## Phospholipid transfer protein C2CD2L (C2cd2l) in Mus musculus [Q80X80]

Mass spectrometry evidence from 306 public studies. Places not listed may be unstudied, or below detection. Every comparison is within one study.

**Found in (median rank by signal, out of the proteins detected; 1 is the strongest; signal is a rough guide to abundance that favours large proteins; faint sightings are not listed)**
cultured microglia: no. 680 of 7000 (1 study)
retina: no. 450 of 3000 (16 studies, middle half 330 to 650)
rod photoreceptors: no. 270 of 1100 (1 study)
neural retina: no. 840 of 6200 (2 studies, 620 to 1100)
cone photoreceptors: no. 380 of 1100 (1 study)
frontal cortex: no. 840 of 5400 (2 studies, 680 to 1000)
striatum: no. 860 of 4900 (10 studies, middle half 730 to 1200)
spleen B cells: no. 900 of 5300 (1 study)
kidney tubules: no. 990 of 6100 (2 studies, 940 to 1100)
olfactory bulb: no. 790 of 3600 (3 studies, 760 to 1700)
MIN6 cells: no. 1500 of 8300 (1 study)
cultured hippocampal neurons: no. 1100 of 4400 (1 study)
cerebral cortex: no. 1200 of 4800 (14 studies, middle half 980 to 1800)
thalamus: no. 1700 of 8800 (1 study)
mixed forebrain culture: no. 1100 of 3300 (1 study)
nucleus accumbens: no. 800 of 1700 (4 studies, 740 to 1200)
hippocampus: no. 1300 of 4300 (40 studies, middle half 1100 to 1700)
dentate gyrus: no. 1300 of 3800 (2 studies, 1100 to 1500)
prefrontal cortex: no. 1600 of 5600 (4 studies, 1300 to 2100)
Paneth cells (Mus musculus with Salmonella enterica): no. 1400 of 4600 (1 study)
corpus callosum: no. 1500 of 5100 (2 studies, 1400 to 1700)
dentate gyrus granule cell layer: no. 1300 of 3700 (1 study)
primary neurons: no. 2100 of 9200 (1 study)
Paneth cells: no. 1500 of 4600 (1 study)
brain: no. 1600 of 5000 (43 studies, middle half 1300 to 1800)
hypothalamus: no. 1800 of 6200 (6 studies, 1500 to 2600)
glomerulus: no. 1800 of 6300 (3 studies, 1400 to 2200)
hippocampal neurons: no. 2000 of 7300 (2 studies, 1600 to 2500)
liver endothelial cells: no. 1600 of 4100 (1 study)
caudate putamen: no. 940 of 1500 (1 study)
forebrain excitatory neurons: no. 1700 of 4700 (1 study)
colon epithelial cells: no. 2100 of 6800 (3 studies, 1900 to 2600)
cortex: no. 1300 of 2500 (5 studies, 510 to 1600)
liver-recruited macrophages: no. 1800 of 4600 (1 study)
kidney: no. 2000 of 5200 (19 studies, middle half 1700 to 2600)
midbrain: no. 1900 of 5100 (1 study)
hepatocytes: no. 2200 of 6600 (3 studies, 1600 to 2300)
cortico-hippocampal neurons: no. 1800 of 3800 (1 study)
hippocampal CA pyramidal cell layer: no. 1800 of 3800 (1 study)
cancer-associated fibroblasts: no. 2200 of 5500 (1 study)
BV-2 cells: no. 2700 of 8100 (1 study)
induced regulatory T cells: no. 1900 of 3800 (1 study)
glomerular endothelial cells: no. 2000 of 4000 (1 study)
RAW264.7 cells: no. 1700 of 2800 (1 study)
forebrain: no. 2200 of 4700 (2 studies, 800 to 3600)
subcutaneous adipose tissue: no. 3000 of 8700 (1 study)
intestinal epithelial cells: no. 2800 of 7300 (1 study)
visceral adipose tissue: no. 3100 of 8700 (1 study)
cerebellum: no. 2600 of 6300 (6 studies, 1300 to 3700)
NCU10K cells: no. 2000 of 3600 (1 study)
pancreatic islets: no. 2800 of 7200 (4 studies, 2000 to 3800)
dorsal root ganglion: no. 3000 of 7900 (3 studies, 2900 to 3300)
alveolar macrophages: no. 2200 of 4000 (1 study)
pancreas: no. 3000 of 7400 (2 studies, 1800 to 4100)
thoracic aorta: no. 3100 of 7900 (1 study)
colon epithelium (Mus musculus with Citrobacter rodentium): no. 2800 of 6300 (1 study)
intestine: no. 3100 of 7600 (3 studies, 3000 to 3100)
cortical neurons: no. 2700 of 5500 (6 studies, 860 to 4400)
circle of Willis: no. 2300 of 4000 (1 study)
primary hepatocytes: no. 2600 of 4900 (2 studies, 1900 to 3400)
glomeruli: no. 3700 of 9700 (1 study)
liver: no. 2900 of 5800 (40 studies, middle half 2500 to 3400)
B16 cells: no. 2900 of 5600 (1 study)
gonadal adipose tissue: no. 3200 of 6400 (1 study)
brain endothelial cells: no. 2700 of 4300 (5 studies, 1900 to 3400)
brown adipose tissue: no. 3200 of 6000 (3 studies, 2000 to 3500)
small intestine epithelium: no. 2900 of 4900 (1 study)
ileum: no. 3300 of 6100 (1 study)
bone marrow-derived macrophages: no. 3700 of 7800 (1 study)
lung tumor: no. 3200 of 5500 (1 study)
subcutaneous white adipose tissue: no. 3300 of 6100 (1 study)
proximal colon: no. 3300 of 5900 (1 study)
liver sinusoidal endothelial cells: no. 3500 of 6500 (1 study)
intestinal crypts: no. 2800 of 4100 (1 study)
cortical neurons (Mus musculus with West Nile virus): no. 3100 of 4800 (1 study)
distal colon: no. 3500 of 6000 (1 study)
cardiomyocytes: no. 3400 of 5500 (1 study)
lung: no. 3900 of 7000 (5 studies, 3100 to 4500)
CD8+ T cells: no. 4100 of 7700 (1 study)
colon (Mus musculus with Citrobacter rodentium): no. 3300 of 4700 (1 study)
microglia: no. 4000 of 7000 (3 studies, 710 to 4400)
small intestine: no. 3700 of 6000 (2 studies, 3400 to 4000)
stomach: no. 4100 of 7400 (2 studies, 4100 to 4200)
kidney glomerulus: no. 4500 of 8800 (1 study)
spinal cord macrophages: no. 4600 of 8400 (1 study)
T cells: no. 4500 of 7400 (1 study)
embryonic fibroblasts: no. 4600 of 7600 (2 studies, 3400 to 5900)
hepatoma cells: no. 5000 of 8600 (1 study)
large intestine: no. 4600 of 7300 (1 study)
NSC-34 cells: no. 4300 of 6300 (1 study)
sciatic nerve: no. 4600 of 7200 (2 studies, 4300 to 4800)
gonadal white adipocytes: no. 4700 of 7600 (1 study)
hippocampal graft (Homo sapiens with Mus musculus): no. 4700 of 7600 (1 study)
podocytes: no. 4800 of 7400 (1 study)
colon: no. 5600 of 8800 (3 studies, 5200 to 6900)
B16-F10 cells: no. 5100 of 7400 (1 study)

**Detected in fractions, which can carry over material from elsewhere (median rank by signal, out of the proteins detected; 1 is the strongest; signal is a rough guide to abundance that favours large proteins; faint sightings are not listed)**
retina outer nuclear layer, outer nuclear layer: no. 240 of 3200 (1 study)
brain, membranes: no. 420 of 3900 (3 studies, 390 to 920)
forebrain, integral membranes: no. 320 of 1900 (1 study)
striatum, synaptic membranes: no. 450 of 3000 (1 study)
hippocampus, synaptic membranes: no. 450 of 2900 (1 study)
retina, membranes: no. 500 of 2600 (2 studies, 180 to 830)
prefrontal cortex, synaptic membranes: no. 590 of 3100 (1 study)
cerebral cortex, synaptoneurosomes: no. 1000 of 8600 (1 study)
cortical neurons, membranes: no. 570 of 2100 (1 study)
hippocampus, FACS-sorted mossy fiber synaptosomes: no. 640 of 2400 (1 study)
cerebral cortex, synaptosomes: no. 1100 of 6400 (2 studies, 760 to 1400)
inferior colliculus, synaptosome-enriched P2 fraction: no. 960 of 4700 (1 study)
brain, synaptoneurosomes: no. 940 of 4300 (1 study)
hippocampus, synaptosomes: no. 1100 of 5000 (3 studies, 860 to 1400)
striatum, synaptosomes: no. 1600 of 7800 (1 study)
cerebral cortex, cytosol: no. 2000 of 8200 (1 study)
hippocampus, cytosol: no. 2000 of 7800 (1 study)
kidney, nuclear extract: no. 2000 of 7200 (1 study)

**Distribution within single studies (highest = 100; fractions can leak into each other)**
glomerular endothelial cells 100, mesangial cells 33, podocytes 25
brain 100, kidney 90, liver 46
brain 100, kidney 67, gonadal adipose tissue 33, liver 31, down to bone marrow 12
dorsal spinal cord 100, dorsal root ganglion 93, sciatic nerve 37, paw skin 22
frontal cortex 100, striatum 89, hippocampus 88, olfactory bulb 85, down to cerebellum 43

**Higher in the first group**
primary B cells from mouse lymph nodes, activated in culture; LPS + IL-4 stimulation vs naive: 97× (n=3)
B cells purified from lymph nodes of adult C57BL/6 mice; anti-CD40 + IL-4 (40 h) vs naive: 1.9× (n=3)
brain of C57BL/6J mice; 4 weeks vs 1 week of age: 2.7× (n=9)
primary CD4+ T cells from mice transduced with an empty vector; CD3/CD28 activation for 48 h vs non-stimulated, empty vector: 1.9× (n=4)
EpCAM+ colonic epithelial cells sorted from distal colon of C57BL/6 mice; C. rodentium-attached vs non-attached cells, wild-type infection at 6 dpi: 1.4× (n=3)
mini-gut organoids grown from mouse Lgr5+ intestinal stem cells in Matrigel; differentiated enterocyte-like state (Wnt inhibition with IWP-2) vs crypt-like state (Wnt stimulation with CHIR99021): 2.4× (n=3)
kidney of C57BL/6J mice; 4 weeks vs 1 week of age: 3.1× (n=10)
Lin-negative leukemia stem cells sorted from spleens of leukemic mice; Slc6a6 (TauT) knockout vs wild type: 1.5× (n=5)
liver of C57BL/6J mice; 4 weeks vs 1 week of age: 1.5× (n=10)
liver of male C57BL/6J mice; cold (5 °C) vs thermoneutral (30 °C), 3 weeks: 1.5× (n=8)
subcutaneous white adipose tissue of male C57BL/6J mice; cold (5 °C) vs thermoneutral (30 °C), 3 weeks: 1.8× (n=5)

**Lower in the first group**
primary B cells from mouse lymph nodes; activated vs naive: 22× (n=3)
B cells purified from lymph nodes of adult C57BL/6 mice; anti-IgM + anti-CD40 (40 h) vs naive: 2.7× (n=3)
B cells purified from lymph nodes of adult C57BL/6 mice; anti-IgM + anti-CD40 + IL-4 (40 h) vs naive: 2.1× (n=3)
brown adipose tissue of adult male C57BL/6J mice; diet-induced obesity (high-fat diet) vs normal chow control: quantified only in chow control (n=6)
mouse embryonic fibroblasts and early iPSC colonies during reprogramming with Yamanaka factors; CYLD-deficient vs wild-type, day 3 of reprogramming: 1.7× (n=3)
mouse embryonic fibroblasts and early iPSC colonies during reprogramming with Yamanaka factors; CYLD-deficient vs wild-type, day 4 of reprogramming: 1.8× (n=3)
kidney of adult mice; unilateral ureteral obstruction vs sham operation: quantified only in Sham (n=5)
kidney of mice with hepatocyte-specific Uox deletion and control mice; liver-specific Uox knockout vs control: 1.5× (n=6)
cytoplasmic fraction of livers from 3-month-old C57BL/6 mice; hepatocyte-specific Atg7 knockout vs control: 2.4×
sorted male germ cells from mouse testis; zygotene vs leptotene spermatocytes: quantified only in Leptotene (n=3)
striatum of mice; R6/2 vs non-carrier, both with astrocyte-targeted ZFP: 2.4× (n=3)

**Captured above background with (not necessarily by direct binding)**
streptavidin pull-downs of V5-FZD4-BioID from mouse bEnd.3 brain endothelial cells vs streptavidin pull-downs of GFP-BioID from mouse bEnd.3 brain endothelial cells; FZD4-BioID pull-down vs GFP-BioID pull-down: 10× (n=2)
streptavidin pull-downs from cortex of adult mice; Camk2a-TurboID neuron pull-down vs no-TurboID control pull-down: 2.7× (n=3)
anti-mCherry immunoprecipitates from lentivirally transduced primary cortical neurons of mouse embryos cultured in vitro; β23-mCherry pull-down vs mCherry alone: 55× (n=4)
anti-HA pull-downs from neocortex of postnatal day 10 mice; Pdzd8-3xHA knock-in pull-down vs wild-type (untagged) pull-down: 11× (n=3)

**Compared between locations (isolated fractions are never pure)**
Mus musculus; isolated brain endothelial cells vs full brain tissue: 3.5× lower (n=4)
Mus musculus synaptic membranes; cerebellum vs hippocampus, males: 3.9× lower (n=4)
Mus musculus; cerebellum vs frontal cortex: 2.4× lower (n=8)
Mus musculus; cTECs vs mTECs: 1.6× lower (n=3)
Mus musculus; kidney vs brain: 1.3× lower (n=2)
Mus musculus nuclear extract; kidney vs liver, ZT4: 2× higher (n=3)
Mus musculus nuclear extract; kidney vs liver, ZT7: 1.9× higher (n=3)
Mus musculus; liver vs brain: 2.2× lower (n=2)
Mus musculus; liver vs brain: 1.7× lower (n=2)
Mus musculus nuclear extract; lung vs liver, ZT7: 1.7× lower (n=3)
Mus musculus; mesangial cells vs endothelial cells: 3× lower (n=5)
Mus musculus; podocytes vs endothelial cells: 4.1× lower (n=5)
Mus musculus; outer nuclear layer vs photoreceptor segments, in control mice: 5.4× higher (n=6)

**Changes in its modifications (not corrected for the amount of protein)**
S421 phosphorylation (Q80X80): isolated pancreatic islets of mice; norepinephrine (30 min) vs untreated: 1.4× lower (n=3)
S426 phosphorylation (Q80X80): isolated pancreatic islets of mice; norepinephrine (30 min) vs untreated: 2.3× lower (n=3)
S464 phosphorylation (Q80X80): liver of mice; long-acting glucagon analogue vs vehicle, chow diet: 3.2× lower (n=4)
S464 phosphorylation (Q80X80): mouse NIH3T3 cell clones stably expressing human Erk1; day 3 vs day 1 after plating, wild-type Erk1: 2.2× lower (n=3)
S466 phosphorylation (Q80X80): mouse Ba/F3 pro-B cells expressing JAK2 V617F; Ybx1 shRNA knockdown vs non-targeting shRNA: 1.6× higher (n=4)
S470 phosphorylation (Q80X80): cultured hippocampal neurons from mouse embryos (DIV21); high KCl (56 mM, 5 min) vs low KCl (5.6 mM, 5 min): 1.8× lower (n=4)
S59 phosphorylation (Q80X80): cultured hippocampal neurons from mouse embryos (DIV21); high KCl (56 mM, 5 min) vs low KCl (5.6 mM, 5 min): 2× higher (n=4)
S613 phosphorylation (Q80X80): ULK1/ULK2 double knockout mouse embryonic fibroblasts; HBSS starvation (1 h) vs fed DMEM, in ULK1-re-expressing cells: 1.7× higher (n=5)
S613 phosphorylation (Q80X80): quiescent primary lung fibroblasts from mice, grown to confluence in culture; 32 °C vs 37 °C, both in 350 mOsm/l medium: 1.4× lower (n=2)
S619 phosphorylation (Q80X80): cultured hippocampal neurons from mouse embryos (DIV21); high KCl (56 mM, 5 min) vs low KCl (5.6 mM, 5 min): 1.7× higher (n=4)
S623 phosphorylation (Q80X80): cortex of 4-6 week-old mice; TrkC D240A;D242A knock-in vs wild type: 1.4× lower (n=4)
S631 phosphorylation (Q80X80): brain (anterior left hemisphere) of mice; P301S (PS19) tauopathy model vs wild type: 2.2× higher (n=4)
S660 phosphorylation (Q80X80): mouse NIH3T3 cell clones stably expressing human Erk1; day 3 vs day 1 after plating, Erk1 R84H: 3.9× lower (n=3)
S660 phosphorylation (Q80X80): mouse NIH3T3 cell clones stably expressing human Erk1; day 3 vs day 1 after plating, Erk1 R84S: 2.3× lower (n=3)
S662 phosphorylation (Q80X80): cultured hippocampal neurons from mouse embryos (DIV21); high KCl (56 mM, 5 min) vs low KCl (5.6 mM, 5 min): 1.6× lower (n=4)
S662 phosphorylation (Q80X80): quiescent primary lung fibroblasts from mice, grown to confluence in culture; 450 mOsm/l medium vs 350 mOsm/l control, both at 37 °C: 1.7× higher (n=2)
S703 phosphorylation (Q80X80): cultured hippocampal neurons from mouse embryos (DIV21); high KCl (56 mM, 5 min) vs low KCl (5.6 mM, 5 min): 1.4× lower (n=4)
T422 phosphorylation (Q80X80): liver of mice; long-acting glucagon analogue vs vehicle, chow diet: 5.1× higher (n=4)
T428 phosphorylation (Q80X80): cultured hippocampal neurons from mouse embryos (DIV21); high KCl (56 mM, 5 min) vs low KCl (5.6 mM, 5 min): 2.3× lower (n=4)
T624 phosphorylation (Q80X80): mouse 3T3-L1 adipocytes differentiated in culture; insulin (100 nM, 10 min) vs no insulin, in dexamethasone-treated cells: 2× higher (n=4)
T624 phosphorylation (Q80X80): mouse 3T3-L1 adipocytes differentiated in culture; dexamethasone vs untreated, both insulin-stimulated: 3.8× higher (n=4)
T670 phosphorylation (Q80X80): mouse 3T3-L1 adipocytes differentiated in culture; dexamethasone vs untreated, both unstimulated: 4.3× higher (n=4)